Protein disulfide-isomerase (A0A0D3ED69) in Brassica oleracea

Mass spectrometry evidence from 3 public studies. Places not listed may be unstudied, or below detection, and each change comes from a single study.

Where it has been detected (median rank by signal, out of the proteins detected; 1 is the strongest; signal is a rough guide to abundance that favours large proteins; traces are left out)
• leaf  no. 400 of 5200 (1 study)
• fermented cabbage (microbial community with Brassica oleracea)  no. 430 of 1000 (1 study)

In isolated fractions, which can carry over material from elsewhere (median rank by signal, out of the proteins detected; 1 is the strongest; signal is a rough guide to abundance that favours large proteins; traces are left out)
• apoplast, extracellular vesicles  no. 200 of 890 (1 study)